Title: OPG112 – Late protein OPG112, Vaccinia virus

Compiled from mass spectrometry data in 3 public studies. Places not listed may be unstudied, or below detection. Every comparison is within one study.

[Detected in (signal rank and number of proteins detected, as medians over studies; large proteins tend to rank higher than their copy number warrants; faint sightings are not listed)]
  HFFF-TERT fibroblasts (Homo sapiens with Vaccinia virus)	rank 1100 of 7200 (1 study)
  THP-1 macrophages (Homo sapiens with Vaccinia virus)	rank 1700 of 7200 (1 study)

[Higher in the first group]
  vaccinia virus 6 h vs 18 h mock, in human HFFF-TERT fibroblasts: 9.7x (n=3)
  vaccinia virus 8 h vs 18 h mock, in human HFFF-TERT fibroblasts: 22x (n=3)
  vaccinia virus 12 h vs 18 h mock, in human HFFF-TERT fibroblasts: 32x (n=3)
  vaccinia virus 18 h vs 18 h mock, in human HFFF-TERT fibroblasts: 36x (n=3)
  MVA infection (4 h) vs mock-infected, in human HFFF-TERT telomerase-immortalised foreskin fibroblasts: 23x (n=2)
  MVA infection (8 h) vs mock-infected, in human HFFF-TERT telomerase-immortalised foreskin fibroblasts: 45x (n=2)
  MVA infection (12 h) vs mock-infected, in human HFFF-TERT telomerase-immortalised foreskin fibroblasts: 53x (n=2)
  MVA infection (18 h) vs mock-infected, in human HFFF-TERT telomerase-immortalised foreskin fibroblasts: 53x (n=2)
  MVA infection with cytosine arabinoside (18 h) vs mock-infected, in human HFFF-TERT telomerase-immortalised foreskin fibroblasts: 26x (n=2)
  vvDD-IL15 vaccinia virus infection vs mock, in human PANC-1 pancreatic carcinoma cells: 9.4x (n=4)
  vvDD-IL2 vaccinia virus infection vs mock, in human PANC-1 pancreatic carcinoma cells: 6.2x (n=4)
  MVA infection (4 h) vs mock-infected (4 h), in PMA-differentiated human THP-1 macrophages: 79x (n=2)
  MVA infection (12 h) vs mock-infected (12 h), in PMA-differentiated human THP-1 macrophages: 430x (n=2)
  MVA infection with cytosine arabinoside (12 h) vs mock-infected (12 h), in PMA-differentiated human THP-1 macrophages: 250x (n=2)

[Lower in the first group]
  MG132 (from 2 h after infection) vs no MG132, in vaccinia virus infection at 12 h, in human HFFF-TERT fibroblasts: 3.4x (n=3)

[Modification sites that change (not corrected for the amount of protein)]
  S123 phosphorylation (P08586): vvDD-IL2 vaccinia virus infection vs mock, in human PANC-1 pancreatic carcinoma cells: 4.2x higher (n=4)
  T120 phosphorylation (P08586): vvDD-IL2 vaccinia virus infection vs mock, in human PANC-1 pancreatic carcinoma cells: 5.4x higher (n=4)